**Vitis vinifera VIT_11s0016g03100 (3-hydroxyisobutyrate dehydrogenase-like 1, mitochondrial)**

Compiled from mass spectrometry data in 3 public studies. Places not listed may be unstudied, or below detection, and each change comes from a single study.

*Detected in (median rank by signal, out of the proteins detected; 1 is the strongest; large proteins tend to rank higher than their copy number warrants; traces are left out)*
  young leaf  #200 of 2400 (1 study)
  young leaf (Vitis vinifera with Grapevine red blotch virus)  #210 of 2400 (1 study)
  berry mesocarp  #220 of 1400 (1 study)
  leaf petiole (Vitis vinifera with Grapevine red blotch virus)  #390 of 4000 (1 study)
  leaf petiole  #430 of 3900 (1 study)
  leaf (Vitis vinifera with Grapevine red blotch virus)  #470 of 3000 (1 study)
  berry skin  #310 of 1000 (1 study)
  leaf  #550 of 2900 (1 study)
  berry skin (Vitis vinifera with Vitis berlandieri with Vitis riparia)  #330 of 1000 (1 study)
  berry skin (Vitis vinifera with Vitis labrusca)  #320 of 820 (1 study)